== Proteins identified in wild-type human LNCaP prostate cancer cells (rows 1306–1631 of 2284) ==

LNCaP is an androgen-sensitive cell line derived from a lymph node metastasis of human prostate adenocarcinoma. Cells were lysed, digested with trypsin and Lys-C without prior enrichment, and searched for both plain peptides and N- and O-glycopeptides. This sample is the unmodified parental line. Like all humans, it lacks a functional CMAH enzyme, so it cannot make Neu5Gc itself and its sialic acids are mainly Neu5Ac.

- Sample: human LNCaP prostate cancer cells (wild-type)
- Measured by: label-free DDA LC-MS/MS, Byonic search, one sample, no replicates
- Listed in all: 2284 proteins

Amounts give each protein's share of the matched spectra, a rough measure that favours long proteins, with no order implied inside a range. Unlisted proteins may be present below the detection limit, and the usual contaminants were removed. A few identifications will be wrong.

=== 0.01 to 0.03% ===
symbol	protein
AAK1	AP2-associated protein kinase 1
ABCC4	ATP-binding cassette sub-family C member 4
ABCD1	ATP-binding cassette sub-family D member 1
ABCD3	ATP-binding cassette sub-family D member 3
ACAT2	Acetyl-CoA acetyltransferase, cytosolic
ACBD3	Golgi resident protein GCP60
ACBD5	Acyl-CoA-binding domain-containing protein 5
ACOT7	Cytosolic acyl coenzyme A thioester hydrolase
ACTL6A	Actin-like protein 6A
ACY1	Aminoacylase-1
ADGRG6	Adhesion G-protein coupled receptor G6
AIMP2	Aminoacyl tRNA synthase complex-interacting multifunctional protein 2
AK1	Adenylate kinase isoenzyme 1
AKR7A2	Aflatoxin B1 aldehyde reductase member 2
ALDH2	Aldehyde dehydrogenase, mitochondrial
AP1M2	AP-1 complex subunit mu-2
APOO	MICOS complex subunit MIC26
APOOL	MICOS complex subunit MIC27
ARL1	ADP-ribosylation factor-like protein 1
ARL6IP5	PRA1 family protein 3
ARL8B	ADP-ribosylation factor-like protein 8B
ARPC3	Actin-related protein 2/3 complex subunit 3
ASH2L	Set1/Ash2 histone methyltransferase complex subunit ASH2
ATP5IF1	ATPase inhibitor, mitochondrial
ATP5ME	ATP synthase F(0) complex subunit e, mitochondrial
ATP6AP1	V-type proton ATPase subunit S1
ATP6V1G1	V-type proton ATPase subunit G 1
ATXN10	Ataxin-10
BAG3	BAG family molecular chaperone regulator 3
BCKDHA	2-oxoisovalerate dehydrogenase subunit alpha, mitochondrial
BCL2L13	Bcl-2-like protein 13
BOP1	Ribosome biogenesis protein BOP1
BRD4	Bromodomain-containing protein 4
BROX	BRO1 domain-containing protein BROX
BUB3	Mitotic checkpoint protein BUB3
BYSL	Bystin
CAB39L	Calcium-binding protein 39-like
CALU	Calumenin
CARHSP1	Calcium-regulated heat-stable protein 1
CARS2	Probable cysteine--tRNA ligase, mitochondrial
CAST	Calpastatin
CBX1	Chromobox protein homolog 1
CD2AP	CD2-associated protein
CDKN2AIP	CDKN2A-interacting protein
CHAMP1	Chromosome alignment-maintaining phosphoprotein 1
CHLSN	Protein cholesin
CLTB	Clathrin light chain B
CMBL	Carboxymethylenebutenolidase homolog
CMPK1	UMP-CMP kinase
COG5	Conserved oligomeric Golgi complex subunit 5
COPG1	Coatomer subunit gamma-1
COPS3	COP9 signalosome complex subunit 3
COQ9	Ubiquinone biosynthesis protein COQ9, mitochondrial
CORO1B	Coronin-1B
COX7A2	Cytochrome c oxidase subunit 7A2, mitochondrial
COX7A2L	Cytochrome c oxidase subunit 7A2-like, mitochondrial
CPD	Carboxypeptidase D
CPOX	Oxygen-dependent coproporphyrinogen-III oxidase, mitochondrial
CPSF1	Cleavage and polyadenylation specificity factor subunit 1
CPSF7	Cleavage and polyadenylation specificity factor subunit 7
CRKL	Crk-like protein
CRYZ	Quinone oxidoreductase
CSTF1	Cleavage stimulation factor subunit 1
CSTF3	Cleavage stimulation factor subunit 3
CTBP1	C-terminal-binding protein 1
DBN1	Drebrin
DCPS	m7GpppX diphosphatase
DDX39A	ATP-dependent RNA helicase DDX39A
DDX56	Probable ATP-dependent RNA helicase DDX56
DHCR24	Delta(24)-sterol reductase
DIAPH1	Protein diaphanous homolog 1
DIDO1	Death-inducer obliterator 1
DNAJB12	DnaJ homolog subfamily B member 12
DNAJC8	DnaJ homolog subfamily C member 8
DNM2	Dynamin-2
DOCK7	Dedicator of cytokinesis protein 7
DUSP3	Dual specificity protein phosphatase 3
DYNC1LI2	Cytoplasmic dynein 1 light intermediate chain 2
EDC4	Enhancer of mRNA-decapping protein 4
EDF1	Endothelial differentiation-related factor 1
EIF3D	Eukaryotic translation initiation factor 3 subunit D
EIF3I	Eukaryotic translation initiation factor 3 subunit I
EIF3K	Eukaryotic translation initiation factor 3 subunit K
EIF4E	Eukaryotic translation initiation factor 4E
EIF5B	Eukaryotic translation initiation factor 5B
EIF6	Eukaryotic translation initiation factor 6
EMC2	ER membrane protein complex subunit 2
EMC7	Endoplasmic reticulum membrane protein complex subunit 7
ENAH	Protein enabled homolog
ENO2	Gamma-enolase
EP400	E1A-binding protein p400
ERAL1	GTPase Era, mitochondrial
EXOC4	Exocyst complex component 4
EXOSC4	Exosome complex component RRP41
F11R	Junctional adhesion molecule A
FAAH	Fatty-acid amide hydrolase 1
FADS2	Acyl-CoA 6-desaturase
FAF1	FAS-associated factor 1
FAM114A1	Protein NOXP20
FAM50A	Protein FAM50A
FAM98A	Protein FAM98A
FBXO28	F-box only protein 28
FIP1L1	Pre-mRNA 3'-end-processing factor FIP1
FKBP10	Peptidyl-prolyl cis-trans isomerase FKBP10
FKBP1A	Peptidyl-prolyl cis-trans isomerase FKBP1A
FKBP5	Peptidyl-prolyl cis-trans isomerase FKBP5
FLII	Protein flightless-1 homolog
GALNT1	Polypeptide N-acetylgalactosaminyltransferase 1
GCC1	GRIP and coiled-coil domain-containing protein 1
GDI1	Rab GDP dissociation inhibitor alpha
GLRX3	Glutaredoxin-3
GNAS	Guanine nucleotide-binding protein G(s) subunit alpha isoforms XLas
GOLGA3	Golgin subfamily A member 3
GOLIM4	Golgi integral membrane protein 4
GRB2	Growth factor receptor-bound protein 2
GSTK1	Glutathione S-transferase kappa 1
GSTM3	Glutathione S-transferase Mu 3
GTF2F1	General transcription factor IIF subunit 1
GTF3C5	General transcription factor 3C polypeptide 5
GTPBP10	GTP-binding protein 10
HACD3	Very-long-chain (3R)-3-hydroxyacyl-CoA dehydratase 3
HCCS	Holocytochrome c-type synthase
HDGFL2	Hepatoma-derived growth factor-related protein 2
HEBP1	Heme-binding protein 1
HERPUD1	Homocysteine-responsive endoplasmic reticulum-resident ubiquitin-like domain member 1 protein
HIBCH	3-hydroxyisobutyryl-CoA hydrolase, mitochondrial
HMBS	Porphobilinogen deaminase
HMGB3	High mobility group protein B3
HMOX2	Heme oxygenase 2
HP1BP3	Heterochromatin protein 1-binding protein 3
HSD17B12	Very-long-chain 3-oxoacyl-CoA reductase
HSD17B8	(3R)-3-hydroxyacyl-CoA dehydrogenase
HSPA13	Heat shock 70 kDa protein 13
HSPA4L	Heat shock 70 kDa protein 4L
ILVBL	2-hydroxyacyl-CoA lyase 2
INTS12	Integrator complex subunit 12
IRF2BPL	Probable E3 ubiquitin-protein ligase IRF2BPL
IST1	IST1 homolog
ITGA6	Integrin alpha-6
IWS1	Protein IWS1 homolog
KPNA3	Importin subunit alpha-4
LARP7	La-related protein 7
LIG3	DNA ligase 3
LRRC41	Leucine-rich repeat-containing protein 41
LRRC47	Leucine-rich repeat-containing protein 47
LSM3	U6 snRNA-associated Sm-like protein LSm3
LUC7L3	Luc7-like protein 3
MACF1	Microtubule-actin cross-linking factor 1, isoforms 1/2/3/4/5
MAP4K4	Mitogen-activated protein kinase kinase kinase kinase 4
MAP7D1	MAP7 domain-containing protein 1
MAPK3	Mitogen-activated protein kinase 3
ME1	NADP-dependent malic enzyme
MESD	LRP chaperone MESD
MINK1	Misshapen-like kinase 1
MKI67	Proliferation marker protein Ki-67
MORF4L2	Mortality factor 4-like protein 2
MPST	3-mercaptopyruvate sulfurtransferase
MRM3	rRNA methyltransferase 3, mitochondrial
MRPL12	Large ribosomal subunit protein bL12m
MRPL3	Large ribosomal subunit protein uL3m
MRPL41	Large ribosomal subunit protein mL41
MRPL46	Large ribosomal subunit protein mL46
MRPL57	Large ribosomal subunit protein mL63
MRPS16	Small ribosomal subunit protein bS16m
MRPS25	Small ribosomal subunit protein mS25
MRPS28	Small ribosomal subunit protein bS1m
MRPS31	Small ribosomal subunit protein mS31
MRPS34	Small ribosomal subunit protein mS34
MTA1	Metastasis-associated protein MTA1
MTAP	S-methyl-5'-thioadenosine phosphorylase
MTHFD1L	Monofunctional C1-tetrahydrofolate synthase, mitochondrial
MTPN	Myotrophin
MYO1D	Unconventional myosin-Id
NAA10	N-alpha-acetyltransferase 10
NAGLU	Alpha-N-acetylglucosaminidase
NAPG	Gamma-soluble NSF attachment protein
NAPRT	Nicotinate phosphoribosyltransferase
NCBP1	Nuclear cap-binding protein subunit 1
NCOA3	Nuclear receptor coactivator 3
NDRG2	Protein NDRG2
NDUFA5	NADH dehydrogenase [ubiquinone] 1 alpha subcomplex subunit 5
NDUFAF4	NADH dehydrogenase [ubiquinone] 1 alpha subcomplex assembly factor 4
NDUFV1	NADH dehydrogenase [ubiquinone] flavoprotein 1, mitochondrial
NENF	Neudesin
NFS1	Cysteine desulfurase
NGDN	Neuroguidin
NLRX1	NLR family member X1
NOP10	H/ACA ribonucleoprotein complex subunit 3
NPLOC4	Nuclear protein localization protein 4 homolog
NT5DC3	5'-nucleotidase domain-containing protein 3
NUP107	Nuclear pore complex protein Nup107
NUP85	Nuclear pore complex protein Nup85
OGFR	Opioid growth factor receptor
OTUB1	Ubiquitin thioesterase OTUB1
P4HA1	Prolyl 4-hydroxylase subunit alpha-1
PAF1	RNA polymerase II-associated factor 1 homolog
PAK4	Serine/threonine-protein kinase PAK 4
PDCD5	Programmed cell death protein 5
PDK3	[Pyruvate dehydrogenase (acetyl-transferring)] kinase isozyme 3, mitochondrial
PDLIM5	PDZ and LIM domain protein 5
PDS5B	Sister chromatid cohesion protein PDS5 homolog B
PELP1	Proline-, glutamic acid- and leucine-rich protein 1
PFKM	ATP-dependent 6-phosphofructokinase, muscle type
PITPNA	Phosphatidylinositol transfer protein alpha isoform
PLD3	5'-3' exonuclease PLD3
PLS3	Plastin-3
PMPCA	Mitochondrial-processing peptidase subunit alpha
PNP	Purine nucleoside phosphorylase
POGZ	Pogo transposable element with ZNF domain
POLDIP2	Polymerase delta-interacting protein 2
POR	NADPH--cytochrome P450 reductase
PPFIA2	Liprin-alpha-2
PPP1R12A	Protein phosphatase 1 regulatory subunit 12A
PPP1R2B	Protein phosphatase inhibitor 2 family member B
PSMA3	Proteasome subunit alpha type-3
PTRH2	Peptidyl-tRNA hydrolase 2, mitochondrial
PUM3	Pumilio homolog 3
PURB	Transcriptional regulator protein Pur-beta
PXN	Paxillin
RAB1A	Ras-related protein Rab-1A
RAB21	Ras-related protein Rab-21
RAB32	Ras-related protein Rab-32
RAB6A	Ras-related protein Rab-6A
RAB8A	Ras-related protein Rab-8A
RABEP2	Rab GTPase-binding effector protein 2
RALA	Ras-related protein Ral-A
RAP1B	Ras-related protein Rap-1b
RBM15	RNA-binding protein 15
RBM26	RNA-binding protein 26
RBM3	RNA-binding protein 3
RCN1	Reticulocalbin-1
REEP5	Receptor expression-enhancing protein 5
REEP6	Receptor expression-enhancing protein 6
RIDA	2-iminobutanoate/2-iminopropanoate deaminase
RMDN3	Regulator of microtubule dynamics protein 3
RNF6	E3 ubiquitin-protein ligase RNF6
RO60	RNA-binding protein RO60
RPL28	Large ribosomal subunit protein eL28
RPL30	Large ribosomal subunit protein eL30
RPLP1	Large ribosomal subunit protein P1
RPRD1B	Regulation of nuclear pre-mRNA domain-containing protein 1B
RRP15	RRP15-like protein
RTN3	Reticulon-3
SAFB2	Scaffold attachment factor B2
SAR1B	Small COPII coat GTPase SAR1B
SARS1	Serine--tRNA ligase, cytoplasmic
SCAF4	SR-related and CTD-associated factor 4
SCYL1	N-terminal kinase-like protein
SEC61A1	Protein transport protein Sec61 subunit alpha isoform 1
SEH1L	Nucleoporin SEH1
SETD1A	Histone-lysine N-methyltransferase SETD1A
SHROOM1	Protein Shroom1
SIAE	Sialate O-acetylesterase
SIL1	Nucleotide exchange factor SIL1
SLAIN2	SLAIN motif-containing protein 2
SLC25A20	Mitochondrial carnitine/acylcarnitine carrier protein
SLC25A24	Mitochondrial adenyl nucleotide antiporter SLC25A24
SLC35E1	Solute carrier family 35 member E1
SLC44A2	Choline transporter-like protein 2
SLC4A2	Anion exchange protein 2
SLK	STE20-like serine/threonine-protein kinase
SMAP	Small acidic protein
SMCHD1	Structural maintenance of chromosomes flexible hinge domain-containing protein 1
SMN1	Survival motor neuron protein
SMNDC1	Survival of motor neuron-related-splicing factor 30
SMU1	WD40 repeat-containing protein SMU1
SNX12	Sorting nexin-12
SPCS2	Signal peptidase complex subunit 2
SPR	Sepiapterin reductase
SPRYD4	SPRY domain-containing protein 4
SRSF6	Serine/arginine-rich splicing factor 6
SSR2	Translocon-associated protein subunit beta
STAT1	Signal transducer and activator of transcription 1-alpha/beta
STX7	Syntaxin-7
SUMF2	Inactive C-alpha-formylglycine-generating enzyme 2
SUMO1	Small ubiquitin-related modifier 1
SUN2	SUN domain-containing protein 2
SUPT5H	Transcription elongation factor SPT5
SYNGR2	Synaptogyrin-2
SYNJ2BP	Synaptojanin-2-binding protein
TAF6L	TAF6-like RNA polymerase II p300/CBP-associated factor-associated factor 65 kDa subunit 6L
TBCD	Tubulin-specific chaperone D
TCEAL3	Transcription elongation factor A protein-like 3
TCF25	Ribosome quality control complex subunit TCF25
TDRKH	Tudor and KH domain-containing protein
TERF2	Telomeric repeat-binding factor 2
TFB2M	Dimethyladenosine transferase 2, mitochondrial
TGOLN2	Trans-Golgi network integral membrane protein 2
THNSL1	Threonine synthase-like 1
TM9SF1	Transmembrane 9 superfamily member 1
TM9SF3	Transmembrane 9 superfamily member 3
TMEM115	Transmembrane protein 115
TMEM126A	Transmembrane protein 126A
TMEM43	Transmembrane protein 43
TMF1	TATA element modulatory factor
TOM1	Target of Myb1 membrane trafficking protein
TOP2A	DNA topoisomerase 2-alpha
TOR1AIP2	Torsin-1A-interacting protein 2
TRIP11	Thyroid receptor-interacting protein 11
TSNAX	Translin-associated protein X
TUBA4A	Tubulin alpha-4A chain
TXLNA	Alpha-taxilin
UAP1	UDP-N-acetylhexosamine pyrophosphorylase
UBA2	SUMO-activating enzyme subunit 2
UBQLN1	Ubiquilin-1
UBQLN4	Ubiquilin-4
UCHL5	Ubiquitin carboxyl-terminal hydrolase isozyme L5
VAMP8	Vesicle-associated membrane protein 8
VARS2	Valine--tRNA ligase, mitochondrial
VASP	Vasodilator-stimulated phosphoprotein
VBP1	Prefoldin subunit 3
VIM	Vimentin
VPS26A	Vacuolar protein sorting-associated protein 26A
WARS2	Tryptophan--tRNA ligase, mitochondrial
WDR12	Ribosome biogenesis protein WDR12
WFS1	Wolframin
XPO1	Exportin-1
XPO7	Exportin-7
XRCC1	DNA repair protein XRCC1
YARS2	Tyrosine--tRNA ligase, mitochondrial
YIF1B	Protein YIF1B
YTHDF3	YTH domain-containing family protein 3
ZC3HC1	Zinc finger C3HC-type protein 1
ZHX1	Zinc fingers and homeoboxes protein 1
ZNF326	DBIRD complex subunit ZNF326
ZYX	Zyxin